Title: ZEAMMB73_Zm00001d032531, Membrane steroid-binding protein 1, Zea mays

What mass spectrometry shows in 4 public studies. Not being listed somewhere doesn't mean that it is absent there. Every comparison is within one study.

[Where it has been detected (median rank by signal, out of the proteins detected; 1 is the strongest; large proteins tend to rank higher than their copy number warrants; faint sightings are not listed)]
* root (Zea mays with Herbaspirillum seropedicae)	no. 440 of 1000 (1 study)
* root	no. 950 of 3700 (2 studies, 780 to 1100)
* leaf	no. 1000 of 1700 (1 study)